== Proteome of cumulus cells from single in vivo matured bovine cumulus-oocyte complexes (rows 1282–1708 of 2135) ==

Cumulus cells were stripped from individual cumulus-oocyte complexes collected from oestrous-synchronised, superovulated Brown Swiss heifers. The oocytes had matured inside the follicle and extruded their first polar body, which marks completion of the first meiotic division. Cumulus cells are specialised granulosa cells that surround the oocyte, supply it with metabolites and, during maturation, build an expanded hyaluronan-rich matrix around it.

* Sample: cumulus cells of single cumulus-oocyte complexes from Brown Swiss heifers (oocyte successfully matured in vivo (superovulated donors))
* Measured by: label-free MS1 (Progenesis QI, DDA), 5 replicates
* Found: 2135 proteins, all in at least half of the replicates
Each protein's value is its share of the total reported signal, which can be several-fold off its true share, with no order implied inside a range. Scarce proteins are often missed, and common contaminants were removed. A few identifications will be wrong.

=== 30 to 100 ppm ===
* Uncharacterized protein (ABCB1)
* ABCE1 protein (ABCE1)
* Phosphatidylserine lipase ABHD16A (ABHD16A)
* Uncharacterized protein (ACIN1)
* ACP1 protein (ACP1)
* Proteasomal ubiquitin receptor ADRM1 (ADRM1)
* Aminoacyl tRNA synthase complex-interacting multifunctional protein 2 (AIMP2)
* AH receptor-interacting protein (AIP)
* Aldehyde dehydrogenase family 16 member A1 (ALDH16A1)
* ALDH1L1 protein (ALDH1L1)
* Uncharacterized protein (ALDH5A1)
* AP-2 complex subunit alpha-2 (AP2A2)
* AP-2 complex subunit mu (AP2M1)
* AP-3 complex subunit delta-1 (AP3D1)
* Beta-2-glycoprotein 1 (APOH)
* MICOS complex subunit MIC27 (APOL)
* ADP-ribosylation factor-like protein 1 (ARL1)
* Uncharacterized protein (ARL8A)
* Uncharacterized protein (ARMC10)
* Actin-related protein 2/3 complex subunit 1A (ARPC1A)
* Actin-related protein 2/3 complex subunit 5-like protein (ARPC5L)
* Acid ceramidase (ASAH1)
* Uncharacterized protein (ATP13A1)
* ATP synthase F(0) complex subunit g, mitochondrial (ATP5MG)
* V-type proton ATPase subunit E 1 (ATP6V1E1)
* Ataxin-10 (ATXN10)
* BRI3BP protein (BRI3BP)
* Mitotic checkpoint protein BUB3 (BUB3)
* BZW2 protein (BZW2)
* Chromosome 14 open reading frame 1 ortholog (C10H14ORF1)
* Chromosome 14 open reading frame 166 ortholog (C10H14ORF166)
* Uncharacterized protein (CAD)
* Calpain-1 catalytic subunit (CAPN1)
* F-actin-capping protein subunit alpha-2 (CAPZA2)
* Cell division cycle and apoptosis regulator 1 (CCAR1)
* Uncharacterized protein (CCDC134)
* Uncharacterized protein (CD276)
* CD5L protein (CD5L)
* Cyclin-dependent kinase 1 (CDK1)
* Complement factor B (CFB)
* Cold inducible RNA binding protein (CIRBP)
* Uncharacterized protein (CKAP5)
* Uncharacterized protein (CLASP1)
* Putative lipid scramblase CLPTM1 (CLPTM1)
* Clathrin light chain B (CLTB)
* N-acylneuraminate cytidylyltransferase (CMAS)
* UMP-CMP kinase (CMPK1)
* CCHC-type zinc finger nucleic acid binding protein (CNBP)
* Uncharacterized protein (COPS5)
* COP9 signalosome complex subunit 7b (COPS7B)
* Copine-6 (CPNE6)
* Cleavage and polyadenylation specificity factor subunit 6 (CPSF6)
* Carnitine O-palmitoyltransferase 2, mitochondrial (CPT2)
* Uncharacterized protein (CREG1)
* Uncharacterized protein (CRTAP)
* Zeta-crystallin (CRYZ)
* Casein kinase II subunit beta (CSNK2B)
* Uncharacterized protein (CTNND1)
* Cathepsin Z (CTSZ)
* Aromatase (CYP19A1)
* Lanosterol 14-alpha demethylase (CYP51A1)
* DCTN1 protein (DCTN1)
* Dynactin subunit 2 (DCTN2)
* DDRGK domain-containing protein 1 (DDRGK1)
* ATP-dependent RNA helicase DDX19A (DDX19A)
* DKC1 protein (DKC1)
* DnaJ homolog subfamily A member 2 (DNAJA2)
* DnaJ homolog subfamily B member 1 (DNAJB1/DNAJB4)
* DnaJ homolog subfamily C member 11 (DNAJC11)
* Dynamin-1-like protein (DNM1L)
* Major histocompatibility complex class II (DQB1)
* Superoxide dismutase (ECSOD)
* Eukaryotic translation initiation factor 3 subunit D (EIF3D)
* Uncharacterized protein (EIF3F)
* Eukaryotic translation initiation factor 3 subunit J (EIF3J)
* Eukaryotic translation initiation factor 3 subunit L (EIF3L)
* Epoxide hydrolase 1, microsomal (Xenobiotic) (EPHX1)
* Eukaryotic peptide chain release factor subunit 1 (ETF1)
* Extended synaptotagmin-2 (F1MN29)
* Uncharacterized protein (FAM98B)
* Fructose-1,6-bisphosphatase 1 (FBP1)
* FKBP7 protein (FKBP7)
* Forkhead box protein L2 (FOXL2)
* Tissue alpha-L-fucosidase (FUCA1)
* Ig mu chain C region (G5E513)
* Uncharacterized protein (GALNT2)
* Uncharacterized protein (GATA6)
* Glutaredoxin-3 (GLRX3)
* Glia maturation factor beta (GMFB)
* Mannose-1-phosphate guanylyltransferase catalytic subunit beta (GMPPB)
* Uncharacterized protein (GOLGA2)
* GOLGA5 protein (GOLGA5)
* Phospholipid hydroperoxide glutathione peroxidase (GPX4)
* Uncharacterized protein (GSTA5)
* GUSB protein (GUSB)
* Histone H2A (H2AFY2)
* Histidine ammonia-lyase (HAL)
* Uncharacterized protein (HMGN5)
* Jupiter microtubule associated homolog 2 (HN1L)
* Hydroxysteroid dehydrogenase-like protein 2 (HSDL2)
* Heat shock 70 kDa protein 13 (HSPA13)
* IARS protein (IARS)
* Uncharacterized protein (IARS2)
* Isocitrate dehydrogenase [NAD] subunit gamma, mitochondrial (IDH3G)
* Inhibin beta A chain (INHBA)
* Isochorismatase domain-containing protein 1 (ISOC1)
* Inositol-tetrakisphosphate 1-kinase (ITPK1)
* Inositol 1,4,5-trisphosphate-gated calcium channel ITPR3 (ITPR3/ITPR2)
* Isovaleryl-CoA dehydrogenase, mitochondrial (IVD)
* Jupiter microtubule associated homolog 1 (JPT1)
* Uncharacterized protein (KCTD12)
* Kinesin light chain 2 (KLC2)
* Ragulator complex protein LAMTOR1 (LAMTOR1)
* LARS protein (LARS)
* Uncharacterized protein (LCN2)
* Uncharacterized protein (LEMD3)
* Endoplasmic reticulum protein SC65 (LEPREL4)
* Protein lin-7 homolog C (LIN7C/LIN7A)
* Uncharacterized protein (LOC505903)
* Artiodactyl-specific sub-telomeric protein (LOC508098)
* LOC530070 protein (LOC530070)
* LOC784070 protein (LOC784070)
* Lysophospholipid acyltransferase 5 (LPCAT3)
* U6 snRNA-associated Sm-like protein LSm8 (LSM8)
* Lysophospholipase II (LYPLA2)
* Perilipin (M6PRBP1)
* Mitogen-activated protein kinase 1 (MAPK1)
* DNA replication licensing factor MCM3 (MCM3)
* DNA replication licensing factor MCM7 (MCM7)
* Mannose-6-phosphate isomerase (MPI)
* Metastasis associated 1 family, member 2 (MTA2)
* S-methyl-5'-thioadenosine phosphorylase (MTAP)
* Uncharacterized protein (MYBBP1A)
* NAGLU protein (NAGLU)
* NAD(P)H-hydrate epimerase (NAXE)
* Uncharacterized protein (NCBP1)
* NADH dehydrogenase [ubiquinone] 1 alpha subcomplex subunit 5 (NDUFA5)
* NADH dehydrogenase [ubiquinone] iron-sulfur protein 2, mitochondrial (NDUFS2)
* NADH dehydrogenase [ubiquinone] iron-sulfur protein 7, mitochondrial (NDUFS7)
* Sialidase-1 (NEU1)
* NID1 protein (NID1)
* Glycylpeptide N-tetradecanoyltransferase 1 (NMT1)
* NPC1 protein (NPC1)
* Nurim (NRM)
* 5'-nucleotidase (NT5E)
* N-terminal Xaa-Pro-Lys N-methyltransferase 1 (NTMT1)
* Nucleobindin 2 (NUCB2)
* Cleavage and polyadenylation specificity factor subunit 5 (NUDT21)
* Uncharacterized protein (NUP155)
* Obg-like ATPase 1 (OLA1)
* Oxysterol-binding protein (OSBP)
* Uncharacterized protein (PALM2)
* Propionyl-CoA carboxylase beta chain, mitochondrial (PCCB)
* Protein-L-isoaspartate(D-aspartate) O-methyltransferase (PCMT1)
* Prenylcysteine oxidase 1 (PCYOX1)
* cGMP-specific 3',5'-cyclic phosphodiesterase (PDE5A)
* Pyridoxal kinase (PDXK)
* Uncharacterized protein (PIP4K2A)
* Double stranded RNA-dependent protein kinase (PKR)
* Pyridoxal phosphate homeostasis protein (PLPBP)
* Uncharacterized protein (PLXNB2)
* Phosphomannomutase 2 (PMM2)
* Pinin (PNN)
* Polymerase (DNA-directed), delta interacting protein 3 (POLDIP3)
* Serum paraoxonase/arylesterase 2 (PON2)
* Periostin (POSTN)
* Peptidyl-prolyl cis-trans isomerase C (PPIC)
* Peptidyl-prolyl cis-trans isomerase D (PPID)
* Peptidyl-prolyl cis-trans isomerase-like 1 (PPIL1)
* Protein phosphatase 1G (PPM1G)
* Serine/threonine-protein phosphatase 2A 55 kDa regulatory subunit B beta isoform (PPP2R2B)
* Prolyl endopeptidase (PREP)
* Uncharacterized protein (PRPF40A)
* Pre-mRNA-processing factor 6 (PRPF6)
* Phosphoribosyl pyrophosphate synthase-associated protein 1 (PRPSAP1)
* Prostamide/prostaglandin F synthase (PRXL2B)
* Prosaposin (PSAP)
* 26S proteasome non-ATPase regulatory subunit 12 (PSMD12)
* Prostaglandin G/H synthase 2 (PTGS2/PTGS1)
* Uncharacterized protein (PTK7)
* Partner of Y14 and mago (PYM1)
* Sulfhydryl oxidase (QSOX2)
* Uncharacterized protein (RAB2B)
* Ras-related protein Rab-6B (RAB6B)
* Ras-related protein Rab-8A (RAB8A)
* Prenylated Rab acceptor protein 1 (RABAC1)
* RALY protein (RALY)
* E3 SUMO-protein ligase RanBP2 (RANBP2)
* Ran GTPase activating protein 1 (RANGAP1)
* Histone-binding protein RBBP7 (RBBP7)
* Uncharacterized protein (RBM10)
* Uncharacterized protein (RBM25)
* RCC2 protein (RCC2)
* Radixin (RDX)
* Receptor expression-enhancing protein 5 (REEP5)
* Ribosomal L1 domain-containing protein 1 (RSL1D1)
* Protein S100-A13 (S100A13)
* SART3 protein (SART3)
* Stromal cell-derived factor 2 (SDF2)
* 45 kDa calcium-binding protein (SDF4)
* Uncharacterized protein (SEC63)
* Uncharacterized protein (SEPT9)
* Serpin A3-8 (SERPINA3-8)
* Small glutamine-rich tetratricopeptide repeat-containing protein alpha (SGTA)
* NAD-dependent protein deacylase sirtuin-5, mitochondrial (SIRT5)
* Superkiller complex protein 8 (SKIC8)
* Long-chain fatty acid transport protein 1 (SLC27A1)
* Sodium/myo-inositol cotransporter (SLC5A3)
* SMC3 protein (SMC3)
* Uncharacterized protein (SNRNP200)
* Small nuclear ribonucleoprotein E (SNRPE)
* SNTB2 protein (SNTB2)
* Sorting nexin-1 (SNX1)
* Sorbin and SH3 domain containing 2 (SORBS2)
* Sepiapterin reductase (SPR)
* Signal recognition particle subunit SRP54 (SRP54)
* Uncharacterized protein (SRRM1)
* Signal transducer and activator of transcription (STAT4)
* Stromal interaction molecule 1 (STIM1)
* Inactive C-alpha-formylglycine-generating enzyme 2 (SUMF2)
* Uncharacterized protein (SYNPO)
* Tubulin-specific chaperone D (TBCD)
* Uncharacterized protein (TFRC)
* Thrombospondin-2 (THBS2)
* Thymocyte nuclear protein 1 (THYN1)
* Translocase of inner mitochondrial membrane 13 (TIMM13)
* Triokinase/FMN cyclase (TKFC)
* Transmembrane protein 214 (TMEM214)
* TMEM87A protein (TMEM87A)
* Tropomodulin 3 (Ubiquitous) (TMOD3)
* Torsin-1A-interacting protein 1 (TOR1AIP1)
* TRIM25 protein (TRIM25)
* Uncharacterized protein (TUBB1)
* Tubulin gamma-1 chain (TUBG1/TUBG2)
* UBA2 protein (UBA2)
* SUMO-conjugating enzyme UBC9 (UBE2I)
* Ubiquitin-conjugating enzyme E2 L3 (UBE2L3)
* UBFD1 protein (UBFD1)
* Uncharacterized protein (UBQLN1)
* Ubiquitin carboxyl-terminal hydrolase isozyme L3 (UCHL3)
* UTP--glucose-1-phosphate uridylyltransferase (UGP2)
* Uroplakin-1b (UPK1B)
* Uncharacterized protein (VWA5A)
* Tyrosine--tRNA ligase, cytoplasmic (YARS1)
* Synaptobrevin homolog YKT6 (YKT6)
* Uncharacterized protein (ZMPSTE24)
* DBIRD complex subunit ZNF326 (ZNF326)
* Zinc finger Ran-binding domain-containing protein 2 (ZRANB2)
* Uncharacterized protein (ZYX)

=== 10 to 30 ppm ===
* Achalasia, adrenocortical insufficiency, alacrimia (Allgrove, triple-A) (AAAS)
* ATP-binding cassette, sub-family D (ALD), member 1 (ABCD1)
* Uncharacterized protein (ABCF1)
* sn-1-specific diacylglycerol lipase ABHD11 (ABHD11)
* Lysophosphatidylserine lipase ABHD12 (ABHD12)
* Short-chain-specific acyl-CoA dehydrogenase, mitochondrial (ACADS)
* Cytoplasmic aconitate hydratase (ACO1)
* Acyl-coenzyme A thioesterase 9, mitochondrial (ACOT9)
* Uncharacterized protein (ACSL3)
* Disintegrin and metalloproteinase domain-containing protein 10 (ADAM10)
* Adenylosuccinate synthetase isozyme 2 (ADSS2)
* Adenosylhomocysteinase (AHCYL1)
* Aminopeptidase B (AP-B)
* Uncharacterized protein (AP1G1)
* AP-1 complex subunit mu-1 (AP1M1)
* Uncharacterized protein (ARHGAP1)
* Uncharacterized protein (ARHGAP18)
* cAMP-regulated phosphoprotein 19 (ARPP19/ENSA)
* BPTF-associated chromatin complex component 1 (BACC1)
* Uncharacterized protein (BOLA2B)
* 3'(2'),5'-bisphosphate nucleotidase 1 (BPNT1)
* Golgi-resident adenosine 3',5'-bisphosphate 3'-phosphatase (BPNT2)
* Membrane cofactor protein (CD46)
* Cell division cycle 5-like protein (CDC5L)
* Cyclin-dependent kinase 9 (CDK9)
* Uncharacterized protein (CDV3)
* Craniofacial development protein 1 (CFDP1)
* Uncharacterized protein (CHD4)
* Cysteine and histidine-rich domain-containing protein 1 (CHORDC1)
* Chromatin target of PRMT1 protein (CHTOP)
* Clathrin interactor 1 (CLINT1)
* Uncharacterized protein (COL6A2)
* COP9 signalosome complex subunit 3 (COPS3)
* Coronin (CORO1C)
* Serine/threonine-protein phosphatase CPPED1 (CPPED1)
* Uncharacterized protein (CSDE1)
* Alpha-S1-casein (CSN1S1)
* Casein kinase II subunit alpha (CSNK2A1)
* Cleavage stimulation factor subunit 2 (CSTF2)
* CUGBP1 protein (CUGBP1)
* Uncharacterized protein (CUL4B)
* CUX1 protein (CUX1)
* Cytoplasmic FMR1-interacting protein 1 (CYFIP1)
* Drebrin 1 (DBN1)
* m7GpppX diphosphatase (DCPS)
* DDX21 protein (DDX21)
* Dihydroorotate dehydrogenase (quinone), mitochondrial (DHODH)
* Dysferlin (DYSF)
* Uncharacterized protein (E1BMG0)
* Uncharacterized protein (EDC4)
* Eukaryotic translation initiation factor 3 subunit K (EIF3K)
* Eukaryotic translation initiation factor 3 subunit M (EIF3M)
* Eukaryotic translation initiation factor 4E-binding protein 1 (EIF4EBP1)
* Elongation of very long chain fatty acids protein (ELOVL1)
* Uncharacterized protein (EMB)
* Uncharacterized protein (ERAP1)
* Uncharacterized protein (ERC1)
* Uncharacterized protein (F1MVK1)
* (X12882) cytokeratin 8 (279 AA) (F1N362)
* Family with sequence similarity 62 (C2 domain containing), member A (FAM62A)
* Fibroblast growth factor 2 (FGF2)
* Uncharacterized protein (FLNB)
* Flotillin-1 (FLOT1)
* Ferritin light chain (FTL)
* Uncharacterized protein (FXR2)
* FXYD domain-containing ion transport regulator 6 (FXYD6)
* Uncharacterized protein (GALNS)
* Uncharacterized protein (GATA4)
* Glutamate--cysteine ligase regulatory subunit (GCLM)
* Guanine nucleotide-binding protein G(i) subunit alpha-1 (GNAI1)
* Glypican 6 (GPC6)
* GPS1 protein (GPS1)
* Uncharacterized protein (GSR)
* General transcription factor II-I (GTF2I)
* HAT1 protein (HAT1)
* Uncharacterized protein (HCFC1)
* Haloacid dehalogenase-like hydrolase domain-containing protein 2 (HDHD2)
* Beta-hexosaminidase subunit alpha (HEXA)
* 3-hydroxyisobutyryl-CoA hydrolase, mitochondrial (HIBCH)
* HIG1 domain family, member 2A (HIGD2A)
* Heat shock 70kDa protein 1A (HSPA2)
* Uncharacterized protein (HUWE1)
* Gamma-interferon-inducible lysosomal thiol reductase (IFI30)
* Tyrosine-protein kinase receptor (IGF1R)
* IGSF8 protein (IGSF8)
* Uncharacterized protein (IQGAP2)
* Integral membrane protein 2B (ITM2B)
* Kynurenine--oxoglutarate transaminase 3 (KYAT3)
* LANCL2 protein (LANCL2)
* procollagen-proline 3-dioxygenase (LEPREL2)
* C4b-binding protein alpha-like (LOC510860)
* Uncharacterized protein (LRP1)
* LRRC47 protein (LRRC47)
* Uncharacterized protein (MAP1A)
* Uncharacterized protein (MCM2)
* Minichromosome maintenance complex component 4 (MCM4)
* DNA replication licensing factor MCM6 (MCM6)
* Uncharacterized protein (MECP2)
* Afadin (MLLT4)
* Large ribosomal subunit protein bL21m (MRPL21)
* Metaxin-1 (MTX1)
* Methylmalonyl Coenzyme A mutase (MUT)
* Mevalonate kinase (MVK)
* Uncharacterized protein (NCOA5)
* NADH dehydrogenase [ubiquinone] 1 alpha subcomplex subunit 12 (NDUFA12)
* NADH dehydrogenase [ubiquinone] 1 alpha subcomplex subunit 7 (NDUFA7)
* NADH dehydrogenase [ubiquinone] iron-sulfur protein 4, mitochondrial (NDUFS4)
* NADH dehydrogenase [ubiquinone] iron-sulfur protein 6, mitochondrial (NDUFS6)
* Uncharacterized protein (NEK9)
* Uncharacterized protein (NPLOC4)
* Uncharacterized protein (NPNT)
* Neurotrimin (NTM)
* Uncharacterized protein (NUP107)
* NUP160 protein (NUP160)
* Uncharacterized protein (NUP210)
* Succinyl-CoA:3-ketoacid-coenzyme A transferase (OXCT1)
* Uncharacterized protein (OXSR1)
* Polyadenylate-binding protein 2 (PABPN1)
* Platelet-activating factor acetylhydrolase IB subunit beta (PAFAH1B1)
* Magmas-like protein (PAM16)
* PCCA protein (PCCA)
* Phosducin-like protein 3 (PDCL3)
* Prefoldin subunit 6 (PFDN6)
* Uncharacterized protein (PHF8)
* GPI-anchor transamidase component PIGS (PIGS)
* Phosphatidylinositol transfer protein beta isoform (PITPNB)
* 1-phosphatidylinositol 4,5-bisphosphate phosphodiesterase beta-4 (PLCB4)
* Pleckstrin homology domain-containing family A member 2 (PLEKHA2)
* POFUT1 protein (pofut1)
* Serine/threonine-protein phosphatase PP1-gamma catalytic subunit (PPP1CC)
* Uncharacterized protein (PPP2R5D)
* cAMP-dependent protein kinase type I-alpha regulatory subunit (PRKAR1A)
* Proteasome subunit beta type-10 (PSMB10)
* 26S proteasome non-ATPase regulatory subunit 5 (PSMD5)
* Serine/threonine-protein phosphatase 2A activator (PTPA)
* Tyrosine-protein phosphatase non-receptor type (PTPN2)
* Uncharacterized protein (PURA)
* Ras-related protein Rab-21 (RAB21)
* RAC3 protein (RAC3)
* RALB protein (RALB)
* Uncharacterized protein (RAP2A)
* Uncharacterized protein (RBM12B)
* RBM17 protein (RBM17)
* Ras homolog gene family, member G (Rho G) (RHOG)
* Replication protein A2, 32kDa (RPA2)
* Large ribosomal subunit protein eL43 (RPL37A)
* Histone deacetylase complex subunit SAP18 (SAP18)
* Ribosome maturation protein SBDS (SBDS)
* Syntenin (SDCBP)
* Selenoprotein K (SELENOK)
* SFRS9 protein (SFRS9)
* SLC25A12 protein (SLC25A12)
* SWI/SNF-related matrix-associated actin-dependent regulator of chromatin subfamily A member 4 (SMARCA4)
* SMARCA5 protein (SMARCA5)
* Sorting nexin 6 (SNX6)
* Serine palmitoyltransferase 1 (SPTLC1)
* Steroid receptor RNA activator 1 (SRA1)
* Uncharacterized protein (SRC)
* Signal recognition particle receptor subunit alpha (SRPRA)
* Syntaxin-4 (STX4)
* Uncharacterized protein (STXBP2)
* Uncharacterized protein (SUGP2)
* Transcription elongation factor A protein 1 (TCEA1)
* Testis expressed 264 (TEX264)
* Uncharacterized protein (TLL2)
* Uncharacterized protein (TMEM33)
* Multifunctional methyltransferase subunit TRM112-like protein (TRMT112)
* Tubulin tyrosine ligase-like family, member 12 (TTLL12)
* Tubulin beta-3 chain (TUBB3)
* Twinfilin-1 (TWF1)
* Thioredoxin reductase 1, cytoplasmic (TXNRD1)
* Ubiquitin-conjugating enzyme E2 D2 (UBE2D2)
* Ubiquitin fusion degradation 1 like (UFD1L)
* E3 UFM1-protein ligase 1 (UFL1)
* Ubiquitin carboxyl-terminal hydrolase (USP9X)
* Vacuolar protein sorting-associated protein 4B (VPS4B)
* Uncharacterized protein (YTHDF3)
* Centromere/kinetochore protein zw10 (ZW10)